Title: Plasma anionic metabolites after 7 days of hindlimb immobilization in male mice

The right hindlimb of 11-week-old male C57BL/6J mice was immobilized with a plaster cast for 7 days, a standard model of disuse muscle atrophy. Plasma from these mice and from untreated mice of the same age was analysed for organic acids and other anions. The method was capillary electrophoresis–time-of-flight mass spectrometry in negative ion mode.

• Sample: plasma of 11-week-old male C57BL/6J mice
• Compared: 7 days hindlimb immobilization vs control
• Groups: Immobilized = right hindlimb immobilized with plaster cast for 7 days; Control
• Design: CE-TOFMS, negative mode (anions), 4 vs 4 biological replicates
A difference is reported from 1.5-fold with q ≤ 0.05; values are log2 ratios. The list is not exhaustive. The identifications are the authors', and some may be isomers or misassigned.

Of 38 compounds compared, none was higher and 3 lower in “Immobilized” than in “Control”.

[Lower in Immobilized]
• 2-Oxoglutaric acid	-1.3, 4/4 agree
• 2-Hydroxyisobutyric acid	-1.2, 4/4 agree
• Isethionic acid	-0.9, 4/4 agree

A few anions change, and all three fall in immobilized mice. One is 2-oxoglutarate (alpha-ketoglutarate), a TCA-cycle intermediate that also links to amino acid nitrogen metabolism. The others are 2-hydroxyisobutyric acid and isethionic acid, a sulfonate derived from taurine.